**Late embryogenesis abundant protein (LEA) family protein (At3g62580), Arabidopsis thaliana**

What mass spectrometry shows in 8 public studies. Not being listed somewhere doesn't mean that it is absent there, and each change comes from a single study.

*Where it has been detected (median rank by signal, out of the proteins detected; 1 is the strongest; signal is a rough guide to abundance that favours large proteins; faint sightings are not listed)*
* seed	no. 2000 of 7800 (1 study)
* root	no. 2400 of 5700 (2 studies, 1800 to 3000)
* dry seed	no. 1900 of 2800 (1 study)

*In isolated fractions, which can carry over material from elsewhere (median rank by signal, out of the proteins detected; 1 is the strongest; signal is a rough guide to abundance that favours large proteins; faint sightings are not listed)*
* seed, polysomes	no. 1100 of 5300 (1 study)

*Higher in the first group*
* var1-1 mutant vs wild type, under cold stress at 12 °C, in whole Arabidopsis thaliana plants: 1.6x (n=3)

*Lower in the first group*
* carbon starvation vs control with carbon, in Arabidopsis thaliana Col-0 plants: 2x (n=4)

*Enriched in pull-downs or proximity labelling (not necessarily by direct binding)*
* CASP1-TurboID vs cytosolic TurboID, in streptavidin pull-downs from roots of Arabidopsis thaliana seedlings fed biotin: 6.3x (n=3)